## Trinucleotide repeat-containing gene 6B protein (Tnrc6b), Mus musculus

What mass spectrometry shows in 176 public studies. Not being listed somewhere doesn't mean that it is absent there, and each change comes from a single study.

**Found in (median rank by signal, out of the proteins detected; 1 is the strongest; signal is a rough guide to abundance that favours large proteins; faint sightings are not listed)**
- primary neurons; #1200 of 9200 (1 study)
- lens; #950 of 3100 (2 studies, 650 to 1300)
- podocytes; #1700 of 7400 (1 study)
- B16-F10 cells; #1800 of 7400 (1 study)
- ML-1 cells; #2100 of 7000 (1 study)
- naive CD4+ T cells; #1700 of 4500 (1 study)
- CGR8 cells; #2100 of 6000 (1 study)
- reticulocytes; #1200 of 2000 (1 study)
- cortical neurons; #2200 of 6200 (4 studies, 890 to 4000)
- induced regulatory T cells; #1700 of 3800 (1 study)
- MIN6 cells; #2600 of 8300 (1 study)
- testis; #3000 of 9600 (2 studies, 500 to 5400)
- Th17 cells; #2400 of 6000 (1 study)
- brain endothelial cells; #1700 of 3100 (1 study)
- glomeruli; #3100 of 9700 (1 study)
- spermatogonia; #2700 of 7300 (1 study)
- skin fibroblasts; #2500 of 5400 (1 study)
- hepatocytes; #2600 of 5800 (2 studies, 1700 to 3500)
- activated splenocytes; #2400 of 5000 (1 study)
- embryo head; #3000 of 7400 (1 study)
- colon epithelial cells; #2900 of 6800 (3 studies, 2400 to 3100)
- brain; #3100 of 7600 (7 studies, 1700 to 5200)
- retina; #2800 of 6100 (5 studies, 1500 to 3800)
- B cells; #3000 of 7200 (2 studies, 1500 to 4600)
- lymph node T cells; #3000 of 7000 (1 study)
- liver; #3000 of 7000 (19 studies, middle half 2300 to 4800)
- blood progenitor cells; #3500 of 8300 (1 study)
- NIH-3T3 cells; #3000 of 6200 (4 studies, 790 to 4100)
- spermatocytes; #3200 of 7000 (1 study)
- fibroblasts; #3200 of 6400 (2 studies, 2700 to 3700)
- NCU10K cells; #2400 of 3600 (1 study)
- striatum; #3500 of 7700 (2 studies, 3400 to 3600)
- bone marrow-derived macrophages; #3400 of 7000 (2 studies, 3300 to 3400)
- spinal cord neural stem cells; #3000 of 5400 (1 study)
- CD8+ T cells; #3400 of 6900 (6 studies, 1800 to 4300)
- pancreatic islets; #3800 of 8500 (2 studies, 3400 to 4100)
- muscle stem cells; #3400 of 6900 (1 study)
- neural retina; #3300 of 6200 (2 studies)
- cultured hippocampal neurons; #2800 of 4400 (1 study)
- prefrontal cortex; #3200 of 5600 (4 studies, 3000 to 3700)
- Th2 cells; #3600 of 7200 (2 studies, 3300 to 3900)
- mast cells; #3400 of 6600 (1 study)
- spinal cord stem cell cultures; #3100 of 4900 (1 study)
- embryonic fibroblasts; #3600 of 6700 (9 studies, middle half 2200 to 4700)
- hippocampus; #3600 of 6500 (5 studies, 760 to 4100)
- MH22a cells; #3500 of 6300 (1 study)
- Neuro-2a cells; #3800 of 7200 (2 studies, 2900 to 4700)
- cortical neurons (Mus musculus with West Nile virus); #3100 of 4800 (1 study)
- cerebral cortex; #3700 of 6700 (4 studies, 2700 to 3800)
- activated B cells; #4000 of 7800 (2 studies, 3400 to 4600)
- B16 cells; #3400 of 5600 (1 study)
- embryonic stem cells; #3800 of 6600 (6 studies, 2300 to 4200)
- diaphragm; #3700 of 6100 (1 study)
- T cells; #3900 of 6800 (2 studies, 3700 to 4100)
- lung fibroblasts; #4000 of 7100 (1 study)
- spleen; #4200 of 7500 (5 studies, 2900 to 5600)
- microglia; #4000 of 7000 (3 studies, 3900 to 4800)
- pancreatic cancer cells; #4000 of 7100 (1 study)
- kidney tubules; #3900 of 6600 (1 study)
- thalamus; #4600 of 8800 (1 study)
- CD4+ T cells; #4200 of 7200 (4 studies, 3400 to 5100)
- mini-oocytes; #3900 of 6000 (1 study)
- ovary; #4600 of 7900 (1 study)
- intestinal epithelial cells; #4400 of 7300 (1 study)
- MutuDC cells; #4200 of 6400 (1 study)
- glomerulus; #4100 of 6300 (3 studies, 3700 to 4700)
- C2C12 cells; #4000 of 6100 (2 studies, 3200 to 4900)
- hepatoma cells; #4800 of 8600 (1 study)
- kidney glomerulus; #4900 of 8800 (1 study)
- IMG microglial cells; #4700 of 8100 (1 study)
- heart; #4200 of 6500 (3 studies, 2300 to 4900)
- astrocytes; #4200 of 6200 (1 study)
- posterior presomitic mesoderm; #4600 of 7400 (1 study)
- paw skin; #4400 of 6900 (2 studies, 4000 to 4900)
- anterior presomitic mesoderm; #4700 of 7500 (1 study)
- hippocampal neurons; #4900 of 8000 (1 study)
- skeletal muscle; #4500 of 6500 (3 studies, 2000 to 5000)
- intestine; #4900 of 7800 (2 studies, 4800 to 5000)
- lung; #5200 of 8400 (3 studies, 3300 to 5200)
- somites; #5000 of 7500 (1 study)
- forebrain; #5000 of 7600 (1 study)
- spinal cord; #4800 of 6900 (1 study)
- kidney; #5600 of 8700 (2 studies, 4400 to 6700)
- thymus; #5400 of 8000 (1 study)
- subcutaneous adipose tissue; #5600 of 8700 (1 study)
- visceral adipose tissue; #5800 of 8700 (1 study)

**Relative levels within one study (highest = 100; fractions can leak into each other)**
- skeletal muscle 100, heart 58, small intestine 52, liver 49, down to lung 33
- fractions of neural stem cells: cytosol 100, whole 58, nucleus 25

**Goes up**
- anti-CD40 + IL-4 (40 h) vs naive, in B cells purified from lymph nodes of adult C57BL/6 mice: 2.1× (n=3)
- anti-IgM + IL-4 (40 h) vs naive, in B cells purified from lymph nodes of adult C57BL/6 mice: 1.8× (n=3)
- high-fat diet-induced obesity vs chow-fed control, in inguinal white adipose tissue of adult male C57BL/6J mice: 2× (n=5)
- wild-type Citrobacter rodentium infection vs uninfected, in intestinal epithelial cells isolated from the colon of mice: 1.8× (n=2)
- hepatocyte Tsc1 knockout vs wild type, in livers of adult female mice after 24 h fasting: 1.4× (n=4)
- hepatocyte Tsc1 knockout with RagA GTP vs wild type, in livers of adult female mice after 24 h fasting: 1.6× (n=4)
- Maea conditional knockout vs wild type, in sorted blood reticulocytes of mice: 1.6× (n=3)
- Ube2h conditional knockout vs wild type, in sorted blood reticulocytes of mice: 2.4× (n=3)
- Ypel5 conditional knockout vs wild type, in sorted blood reticulocytes of mice: 1.7× (n=3)
- Ube2h conditional knockout (Vav1-Cre) vs wild type, in sorted blood reticulocytes of mice: 2.2× (n=3)
- Maea conditional knockout (Vav1-Cre) vs wild type, in sorted blood reticulocytes of mice: 2.4× (n=2)
- imiquimod with vehicle gel vs vehicle gel only, in back skin of adult mice: 2× (n=6)

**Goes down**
- Cmtr1 conditional knockout vs control, in naive CD4 T cells from mouse lymph nodes, FACS sorted and activated for 20 h on plate-bound anti-CD3 and anti-CD28: 1.3× (n=4)
- CD3/CD28 activation for 48 h vs non-stimulated, empty vector, in primary CD4+ T cells from mice transduced with an empty vector: 1.5× (n=4)
- NMDA-induced chemical LTD vs untreated, in primary cortical neurons cultured from E16.5 C57BL/6 mouse embryos: 1.4× (n=4)
- CYLD-deficient vs wild-type, day 3 of reprogramming, in mouse embryonic fibroblasts and early iPSC colonies during reprogramming with Yamanaka factors: 1.7× (n=3)
- CYLD-deficient vs wild-type, day 4 of reprogramming, in mouse embryonic fibroblasts and early iPSC colonies during reprogramming with Yamanaka factors: 2.3× (n=3)
- day 3 vs day 0 of reprogramming, CYLD-deficient, in mouse embryonic fibroblasts and early iPSC colonies during reprogramming with Yamanaka factors: 1.6× (n=3)
- K6W-Ub transgenic vs wild type, at postnatal day 1, in whole lenses of postnatal day 1 C57BL/6J mice: 1.9× (n=3)
- postnatal day 30 vs postnatal day 1, wild type, in whole lenses of postnatal day 30 C57BL/6J mice vs whole lenses of postnatal day 1 C57BL/6J mice: 1.7× (n=3)
- beta-cell Vps41 knockout vs floxed control, in pancreatic islets of female mice: 1.6× (n=3)
- 24 h 2D culture of primary hepatocytes vs whole liver, in primary hepatocytes isolated from liver of adult male C57BL/6NTac mice and 2D-cultured vs liver of adult male C57BL/6NTac mice: 2× (n=8)
- zygotene vs leptotene spermatocytes, in sorted male germ cells from mouse testis: 1.7× (n=3)
- early pachytene vs zygotene spermatocytes, in sorted male germ cells from mouse testis: 2.2× (n=3)
- 4 weeks vs 1 week of age, in spleen of C57BL/6J mice: 1.6× (n=10)

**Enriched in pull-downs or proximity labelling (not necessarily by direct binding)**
- Twinkle-K320E-APEX2 vs empty vector, in APEX2 proximity-labelling streptavidin pull-downs from mouse C2C12 myoblasts: quantified only in K320E-APEX2 (n=3)
- AP-2 alpha immunoprecipitation vs control IgG immunoprecipitation, in anti-AP-2 alpha and control IgG immunoprecipitates from cerebellum of 8-week-old wild-type mice: quantified only in AP-2 alpha IP (n=4)
- Myc-BirA*-TRIM9 deltaRING pull-down vs Myc-BirA* alone, in streptavidin pull-downs of biotinylated proteins from cultured mouse embryonic cortical neurons: 2.2× (n=2)
- Myc-BirA*-TRIM67 deltaRING pull-down vs Myc-BirA* alone, in streptavidin pull-downs of biotinylated proteins from cultured mouse embryonic cortical neurons: 2.5× (n=2)
- BirA*-Roquin-1 pull-down vs BirA* alone, in streptavidin pull-downs of BirA*-fusion proximity labeling in mouse embryonic fibroblasts (MEFs): 53× (n=4)
- FLAG-Eif4a2 isoform 1 pull-down vs empty FLAG vector, in anti-FLAG pull-downs from Eif4a2-knockout mouse embryonic stem cells: 51× (n=3)
- tagged Ago2 pull-down vs untagged control, in anti-FLAG immunoprecipitates from mouse embryonic stem cells: 410× (n=3)
- Homer1 intrabody-TurboID vs control TurboID, in biotinylated proteins captured from hippocampal CA1 pyramidal neurons of mice: 4.8× (n=4)
- BirA*-LPP proximity labelling vs BirA* alone, in streptavidin pull-downs of biotinylated proteins from mouse im-PSC-C2 pancreatic fibroblasts: 9× (n=3)
- BirA*-palladin proximity labelling vs BirA* control, in streptavidin pull-downs of biotinylated proteins from mouse im-PSC-C2 pancreatic fibroblasts: 2.3× (n=3)
- BirA*-TRIP6 proximity labelling vs BirA* alone, in streptavidin pull-downs of biotinylated proteins from mouse im-PSC-C2 pancreatic fibroblasts: 30× (n=3)
- BirA*-p130Cas proximity labelling vs BirA* alone, in streptavidin pull-downs of biotinylated proteins from mouse im-PSC-C2 pancreatic fibroblasts: 4.7× (n=3)
- wild-type SFPQ pull-down vs empty vector, in co-immunoprecipitations from mouse N2A cells expressing HA-tagged human SFPQ variants or empty vector: 3.3× (n=4)
- altSFPQ pull-down vs empty vector, in co-immunoprecipitations from mouse N2A cells expressing HA-tagged human SFPQ variants or empty vector: 3.8× (n=4)
- NLS-truncated SFPQ pull-down vs empty vector, in co-immunoprecipitations from mouse N2A cells expressing HA-tagged human SFPQ variants or empty vector: 3.7× (n=4)
- wild-type SFPQ pull-down vs empty vector, both under oxidative stress, in co-immunoprecipitations from mouse N2A cells expressing HA-tagged human SFPQ variants or empty vector: 2.4× (n=4); this study has 2 more such comparisons
- TurboID-TTP pull-down vs TurboID alone, both after LPS for 4 h, in streptavidin pull-downs of biotinylated proteins from mouse RAW264.7 macrophage cells expressing TurboID: 6.1× (n=3)
- TurboID-TTP pull-down vs TurboID alone, both after epoxomicin for 4 h, in streptavidin pull-downs of biotinylated proteins from mouse RAW264.7 macrophage cells expressing TurboID: 3.7× (n=3)
- PSD-targeted TurboID vs no TurboID, in streptavidin pull-downs from somatosensory cortex of Tlx3-Cre mice (layer 5 IT neurons): quantified only in Tlx3 PSD (n=2)
- PSD-targeted TurboID vs no TurboID, in streptavidin pull-downs from somatosensory cortex of Sim1-Cre mice (layer 5 PT neurons): quantified only in Sim1 PSD (n=2)

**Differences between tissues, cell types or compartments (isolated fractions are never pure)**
- nucleus vs whole cell input, in mouse neural stem cells: 2.4× lower (n=4)
- nucleus vs cytosol, in mouse neural stem cells: 4.1× lower (n=4)

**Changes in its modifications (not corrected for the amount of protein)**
- S1045 phosphorylation (Q8BKI2): Fgfr2 lacking exon 18 vs full-length Fgfr2, in mouse NMuMG mammary epithelial cells stably expressing the indicated construct: 2× higher (n=4)
- S1193 phosphorylation (Q8BKI2): insulin (100 nM, 10 min) vs no insulin, in TNF-treated cells, in mouse 3T3-L1 adipocytes differentiated in culture: 4.5× higher (n=4)
- S1193 phosphorylation (Q8BKI2): TNF vs untreated, both unstimulated, in mouse 3T3-L1 adipocytes differentiated in culture: 2.9× lower (n=4)
- S1194 phosphorylation (Q8BKI2): insulin (100 nM, 10 min) vs no insulin, in control cells, in mouse 3T3-L1 adipocytes differentiated in culture: 2.7× higher (n=6)
- S1194 phosphorylation (Q8BKI2): insulin (100 nM, 10 min) vs no insulin, in MPQ-treated cells, in mouse 3T3-L1 adipocytes differentiated in culture: 3.3× higher (n=4)
- S1194 phosphorylation (Q8BKI2): insulin (100 nM, 10 min) vs no insulin, in antimycin A-treated cells, in mouse 3T3-L1 adipocytes differentiated in culture: 5.1× higher (n=4)
- S1194 phosphorylation (Q8BKI2): antimycin A vs untreated, both insulin-stimulated, in mouse 3T3-L1 adipocytes differentiated in culture: 1.8× lower (n=4)
- S1313 phosphorylation (Q8BKI2): dexamethasone vs untreated, both unstimulated, in mouse 3T3-L1 adipocytes differentiated in culture: 2.7× lower (n=4)
- S1313 phosphorylation (Q8BKI2): pilocarpine-induced status epilepticus vs mock treatment, both 4 h after, diazepam given to both, in hippocampus of adult male C57BL/6N mice: 1.3× lower (n=4)
- S1793 phosphorylation (Q8BKI2): BVD-523 vs no inhibitor, Erk1 R84S, day 3, in mouse NIH3T3 cell clones stably expressing human Erk1: 2.4× lower (n=3)
- S1793 phosphorylation (Q8BKI2): Fgfr2 lacking exon 18 overexpression vs GFP, in mouse NMuMG mammary epithelial cells stably expressing the indicated construct: 1.6× higher (n=4)
- S1809 phosphorylation (Q8BKI2): BCNU and auranofin (2 h) vs untreated, both without insulin, in 3T3-L1 adipocytes differentiated in culture from fibroblasts: 2× higher (n=4)
- S1809 phosphorylation (Q8BKI2): dexamethasone vs untreated, both insulin-stimulated, in mouse 3T3-L1 adipocytes differentiated in culture: 1.5× lower (n=4)
- S422 phosphorylation (Q8BKI2): insulin stimulation vs no insulin, both untreated, in 3T3-L1 adipocytes differentiated in culture from fibroblasts: quantified only in control insulin (n=4)
- S600 phosphorylation (Q8BKI2): insulin (100 nM, 10 min) vs no insulin, in control cells, in mouse 3T3-L1 adipocytes differentiated in culture: 2.1× lower (n=6)
- S604 phosphorylation (Q8BKI2): insulin (100 nM, 10 min) vs no insulin, in control cells, in mouse 3T3-L1 adipocytes differentiated in culture: 2.7× lower (n=6)
- S604 phosphorylation (Q8BKI2): insulin (100 nM, 10 min) vs no insulin, in MPQ-treated cells, in mouse 3T3-L1 adipocytes differentiated in culture: 2× lower (n=4)
- S619 phosphorylation (Q8BKI2): TrkC D240A;D242A knock-in vs wild type, in cortex of 4-6 week-old mice: 1.8× lower (n=4)
- S840 phosphorylation (Q8BKI2): BVD-523 vs no inhibitor, Erk1 R84S, day 3, in mouse NIH3T3 cell clones stably expressing human Erk1: 3.4× lower (n=3)
- S840 phosphorylation (Q8BKI2): Fgfr2 lacking exon 18 vs full-length Fgfr2, in mouse NMuMG mammary epithelial cells stably expressing the indicated construct: 2.2× higher (n=4)
- S840 phosphorylation (Q8BKI2): Fgfr2 lacking exon 18 fused to Bicc1 vs full-length Fgfr2 fused to Bicc1, in mouse NMuMG mammary epithelial cells stably expressing the indicated construct: 1.7× higher (n=3)
- S913 phosphorylation (Q8BKI2): dexamethasone vs untreated, both unstimulated, in mouse 3T3-L1 adipocytes differentiated in culture: 2.2× higher (n=4)
- T611 phosphorylation (Q8BKI2): antimycin A vs untreated, both insulin-stimulated, in mouse 3T3-L1 adipocytes differentiated in culture: 6.2× higher (n=4)
- Y1164 phosphotyrosine (Q8BKI2): Fgfr2 lacking exon 18 vs full-length Fgfr2, in mouse NMuMG mammary epithelial cells stably expressing the indicated construct: 2.7× higher (n=3)
- Y1411 phosphotyrosine (Q8BKI2): Fgfr2 lacking exon 18 vs full-length Fgfr2, in mouse NMuMG mammary epithelial cells stably expressing the indicated construct: quantified only in Fgfr2-dE18 (n=3)